## rpmA (Large ribosomal subunit protein bL27), Cupriavidus metallidurans

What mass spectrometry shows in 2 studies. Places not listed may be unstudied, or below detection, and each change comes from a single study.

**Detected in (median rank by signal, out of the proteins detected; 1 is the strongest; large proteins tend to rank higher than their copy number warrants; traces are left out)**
- cultured cells: #1000 of 1900 (2 studies, 980 to 1100)

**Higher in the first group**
- copper ions (3 days) vs untreated — Cupriavidus metallidurans CH34 cells in mineral water — 3.5-fold (n=3)
- copper ions (4 days) vs untreated — Cupriavidus metallidurans CH34 cells in mineral water — 3.1-fold (n=3)